**Histone-lysine N-methyltransferase NSD3 (Nsd3), Mus musculus**

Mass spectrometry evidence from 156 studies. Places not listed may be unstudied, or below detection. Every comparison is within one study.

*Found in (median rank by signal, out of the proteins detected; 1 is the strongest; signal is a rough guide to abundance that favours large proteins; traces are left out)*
lymph node T cells [#1400 of 7000 (1 study)]
naive CD8+ T cells [#1300 of 4700 (2 studies)]
ML-1 cells [#1800 of 7000 (1 study)]
Purkinje cells [#1100 of 2600 (1 study)]
Th17 cells [#1700 of 6000 (1 study)]
natural killer cells [#1500 of 4600 (1 study)]
MutuDC cells [#1900 of 6400 (1 study)]
Th2 cells [#2200 of 7200 (2 studies, 1600 to 2700)]
hepatoma cells [#2400 of 8600 (1 study)]
RAW264.7 cells [#1400 of 2800 (1 study)]
induced regulatory T cells [#1700 of 3800 (1 study)]
T cells [#2300 of 6800 (2 studies, 2100 to 2600)]
naive CD4+ T cells [#1900 of 4200 (2 studies, 1600 to 2100)]
bone marrow inflammatory monocytes [#2400 of 6700 (1 study)]
cortical neurons (Mus musculus with West Nile virus) [#2100 of 4800 (1 study)]
colon epithelium (Mus musculus with Citrobacter rodentium) [#2500 of 6300 (1 study)]
embryo head [#2700 of 7400 (1 study)]
CD8+ T cells [#2800 of 6700 (12 studies, middle half 2300 to 3300)]
CD4+ T cells [#2900 of 7100 (6 studies, 1200 to 3300)]
activated CD4+ T cells [#2300 of 4600 (2 studies, 2200 to 2500)]
cytotoxic T cells [#2800 of 6600 (5 studies, 1700 to 3200)]
B cells [#2800 of 6800 (2 studies, 2600 to 3100)]
cortical thymic epithelial cells [#1900 of 2900 (1 study)]
T-cell blasts [#2200 of 4100 (1 study)]
bone marrow neutrophils [#2400 of 4200 (1 study)]
bone marrow monocytes [#2300 of 4100 (1 study)]
preCFU-E bone marrow progenitors [#2500 of 4400 (1 study)]
colon epithelial cells [#3200 of 7300 (2 studies, 3100 to 3300)]
B16-F10 cells [#3300 of 7400 (1 study)]
spleen B cells [#3000 of 5900 (2 studies, 2600 to 3300)]
inhibitory forebrain neurons [#2400 of 3800 (1 study)]
Neuro-2a cells [#3300 of 6900 (3 studies, 2100 to 4700)]
MEF cells [#2800 of 5100 (1 study)]
blood myeloid cells [#3100 of 6000 (1 study)]
embryonic stem cells [#3000 of 5500 (4 studies, 2300 to 4700)]
γδT17 cells [#3200 of 6100 (1 study)]
lung tumor [#2700 of 4400 (1 study)]
activated B cells [#3600 of 7800 (2 studies)]
pancreatic islets [#3900 of 8500 (2 studies, 3600 to 4100)]
peritoneal exudate cells [#2900 of 4700 (1 study)]
bone marrow pro/pre-B cells [#2800 of 4200 (1 study)]
cortical neurons [#3200 of 5500 (3 studies, 2100 to 5600)]
glomerulus [#3700 of 7400 (2 studies, 3500 to 4000)]
GT1-7 cells [#2800 of 4200 (1 study)]
bone marrow-derived macrophages [#3900 of 7800 (3 studies, 3000 to 4900)]
blood progenitor cells [#4000 of 8300 (1 study)]
embryonic fibroblasts [#3600 of 6800 (9 studies, middle half 3000 to 3900)]
preMegE bone marrow progenitors [#2900 of 4200 (1 study)]
activated splenocytes [#3200 of 5000 (1 study)]
anterior presomitic mesoderm [#3900 of 7800 (1 study)]
forearm bone [#3600 of 6400 (1 study)]
lung neutrophils [#2900 of 4200 (1 study)]
Hepa 1-6 cells [#4000 of 7800 (1 study)]
glomeruli [#4400 of 9700 (1 study)]
pancreatic epithelial cells [#3400 of 5400 (1 study)]
E0771 cells [#3600 of 6000 (1 study)]
J774A.1 cells [#3600 of 5900 (1 study)]
forebrain excitatory neurons [#3100 of 4700 (1 study)]
spermatocytes [#3900 of 7000 (1 study)]
mast cells [#3800 of 6600 (1 study)]
fibroblasts [#3700 of 6400 (2 studies, 2600 to 4900)]
somites [#4200 of 7800 (1 study)]
spleen [#4400 of 8100 (5 studies, 1500 to 5200)]
posterior presomitic mesoderm [#4300 of 7800 (1 study)]
pelvis [#3800 of 6100 (1 study)]
femur [#3800 of 6200 (1 study)]
colon [#4600 of 8800 (1 study)]
pancreas [#4600 of 7900 (1 study)]
thymus [#4600 of 7900 (2 studies, 4200 to 4900)]
kidney glomerulus [#4800 of 8800 (1 study)]
lung [#4400 of 7400 (2 studies, 3100 to 5800)]
AML cells [#3900 of 5600 (1 study)]
hippocampus [#4800 of 8400 (1 study)]
microglia [#4500 of 7200 (4 studies, 3800 to 5200)]
liver [#4600 of 7400 (12 studies, middle half 3000 to 5100)]
brain [#5200 of 9400 (3 studies, 3100 to 5900)]
podocytes [#4600 of 7400 (1 study)]
NIH-3T3 cells [#4500 of 6800 (3 studies, 2500 to 4500)]
astrocytes [#4300 of 6100 (1 study)]
spermatogonia [#4700 of 7300 (1 study)]
C2C12 cells [#4800 of 7200 (1 study)]
kidney [#5900 of 11000 (1 study)]
spinal cord macrophages [#5300 of 8400 (1 study)]
pluripotent stem cells [#4800 of 7000 (1 study)]
lung fibroblasts [#4900 of 7100 (1 study)]
IMG microglial cells [#5200 of 7700 (2 studies, 4900 to 5500)]

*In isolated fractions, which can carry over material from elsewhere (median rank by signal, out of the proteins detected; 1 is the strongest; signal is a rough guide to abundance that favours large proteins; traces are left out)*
forebrain excitatory neurons, nucleus [#460 of 2100 (1 study)]
brain, pericentric heterochromatin [#790 of 2800 (1 study)]
C2C12 cells, nucleus [#1400 of 5800 (1 study)]
pluripotent stem cells, chromatin [#1600 of 5600 (1 study)]

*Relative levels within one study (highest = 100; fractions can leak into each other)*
microglia 100, cultured microglia 14, BV-2 cells 12
fractions of neural stem cells: nucleus 100, whole 20, cytosol 15

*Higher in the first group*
LPS (100 ng/ml, 24 h) vs untrained, in macrophages differentiated in culture from mouse Hoxb8 progenitors with M-CSF: 2.3-fold (n=4)
poly(I:C) (10 µg/ml, 24 h) vs untrained, in macrophages differentiated in culture from mouse Hoxb8 progenitors with M-CSF: 2.6-fold (n=4)
Pkp2 conditional knockout vs control, in right ventricle of mice: 1.5-fold (n=5)
early diplotene vs late pachytene spermatocytes, in sorted male germ cells from mouse testis: 2.3-fold (n=3)

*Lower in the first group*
activated vs naive, in primary B cells from mouse lymph nodes: 2.5-fold (n=3)
anti-IgM (40 h) vs naive, in B cells purified from lymph nodes of adult C57BL/6 mice: 2.4-fold (n=3)
anti-IgM + anti-CD40 (40 h) vs naive, in B cells purified from lymph nodes of adult C57BL/6 mice: 1.9-fold (n=3)
anti-IgM + anti-CD40 + IL-4 (40 h) vs naive, in B cells purified from lymph nodes of adult C57BL/6 mice: 1.8-fold (n=3)
anti-IgM + IL-4 (40 h) vs naive, in B cells purified from lymph nodes of adult C57BL/6 mice: 1.9-fold (n=3)
Compound 27 Elovl1 inhibitor (7 days) vs vehicle, in membrane fraction of bone marrow cells from INR leukemic mice co-cultured with bone marrow endothelial cells: 1.7-fold (n=3)
CD3/CD28 activation for 24 h vs non-stimulated, empty vector, in primary CD4+ T cells from mice transduced with an empty vector: 1.7-fold (n=4)
CD3/CD28 activation for 48 h vs non-stimulated, empty vector, in primary CD4+ T cells from mice transduced with an empty vector: 1.9-fold (n=4)
CD3/CD28 stimulation for 48 h vs not stimulated, Foxk1 knockout, in CD8+ T cells from wild-type mice: 1.9-fold (n=4)
day 3 vs day 0 of reprogramming, wild-type, in mouse embryonic fibroblasts and early iPSC colonies during reprogramming with Yamanaka factors: 1.5-fold (n=3)
day 3 vs day 0 of reprogramming, CYLD-deficient, in mouse embryonic fibroblasts and early iPSC colonies during reprogramming with Yamanaka factors: 1.8-fold (n=3)
Lonp1 siRNA knockdown (48 h) vs non-targeting siRNA, in immortalized mouse embryonic fibroblasts: quantified only in control (n=3)
6-AN/Cys@ZIF-8 (24 h) vs untreated, in mouse Hepa1-6 hepatoma cells: 1.6-fold (n=4)
differentiated enterocyte-like state (Wnt inhibition with IWP-2) vs crypt-like state (Wnt stimulation with CHIR99021), in mini-gut organoids grown from mouse Lgr5+ intestinal stem cells in Matrigel: 1.5-fold (n=3)
differentiated (Wnt inhibition, IWP-2) vs crypt-like (Wnt stimulation, CHIR99021), in mini-gut organoids grown in Matrigel from mouse Lgr5+ intestinal stem cells: 1.5-fold (n=3)
low arginine vs normal arginine medium, both with GCN2iB, in mouse MBEC4 brain microvascular endothelial cells: 1.6-fold (n=3)
early pachytene vs zygotene spermatocytes, in sorted male germ cells from mouse testis: 1.5-fold (n=3)
cold (5 °C) vs thermoneutral (30 °C), 3 weeks, in subcutaneous white adipose tissue of male C57BL/6J mice: 1.5-fold (n=5)

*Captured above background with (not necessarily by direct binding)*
anti-MYT1L pull-down vs IgG control, in wild-type mice, in immunoprecipitates from brain hemispheres of newborn (P0) mice: quantified only in WT MYT1L IP (n=3)
anti-MYT1L pull-down vs IgG control, in homozygous Myt1l mutant mice, in immunoprecipitates from brain hemispheres of newborn (P0) mice: quantified only in HOM MYT1L IP (n=3)
EdU pulse-chase (2 h) vs DMSO control with 2 h chase, in streptavidin pull-downs of EdU-labelled DNA-bound proteins from murine polyomavirus-infected C57 mouse embryonic fibroblasts: quantified only in Chase EdU (n=5)
BRD2 (anti-mAID) pull-down vs IgG control, in anti-mAID pull-downs from nuclear extracts of mouse embryonic stem cells with endogenous BRD2-mAID-V5: quantified only in BRD2 pull-down (n=3)
MCM2-TurboID pull-down vs control, in streptavidin pull-downs of biotinylated proteins from S-phase synchronized mouse NIH3T3 cells: quantified only in MCM2 (n=2)
POLE3-TurboID pull-down vs control, in streptavidin pull-downs of biotinylated proteins from S-phase synchronized mouse NIH3T3 cells: quantified only in POLE3 (n=2)

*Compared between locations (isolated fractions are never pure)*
liver vs brain, in Mus musculus: 1.4-fold higher (n=2)
nucleus vs whole cell input, in mouse neural stem cells: 5.1-fold higher (n=4)
nucleus vs cytosol, in mouse neural stem cells: 6.6-fold higher (n=4)
CD8+ vs CD4+ T-cell blast lysate, in Mus musculus T-cell blasts: 2.1-fold lower (n=3)

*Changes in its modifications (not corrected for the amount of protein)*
S457 phosphorylation (Q6P2L6): HBSS starvation (1 h) vs fed DMEM, in ULK1-re-expressing cells, in ULK1/ULK2 double knockout mouse embryonic fibroblasts: 2-fold lower (n=5)
S478 phosphorylation (Q6P2L6): HBSS starvation (1 h) vs fed DMEM, in ULK1-re-expressing cells, in ULK1/ULK2 double knockout mouse embryonic fibroblasts: 2.2-fold lower (n=5)
S547 phosphorylation (Q6P2L6): dexamethasone vs untreated, both insulin-stimulated, in mouse 3T3-L1 adipocytes differentiated in culture: 1.5-fold higher (n=4)
S547 phosphorylation (Q6P2L6): JAK2 V617F vs wild-type JAK2, both untreated, in mouse Ba/F3 pro-B cells expressing JAK2: 2.3-fold lower (n=4)
S547 phosphorylation (Q6P2L6): long-acting glucagon analogue vs vehicle, chow diet, in liver of mice: 1.9-fold lower (n=4)
S560 phosphorylation (Q6P2L6): hepatocyte Lkb1 knockout vs wild type, fasted, in liver of adult male fasted mice with inducible hepatocyte-specific Lkb1 deletion or Cre-negative Lkb1 flox littermate controls: 5.9-fold lower (n=4)
S585 phosphorylation (Q6P2L6): norepinephrine (30 min) vs untreated, in isolated pancreatic islets of mice: 1.5-fold lower (n=3)
S590 phosphorylation (Q6P2L6): JAK2 V617F vs wild-type JAK2, both untreated, in mouse Ba/F3 pro-B cells expressing JAK2: quantified only in V617F untreated (n=4)
T583 phosphorylation (Q6P2L6): norepinephrine (30 min) vs untreated, in isolated pancreatic islets of mice: 1.5-fold lower (n=3)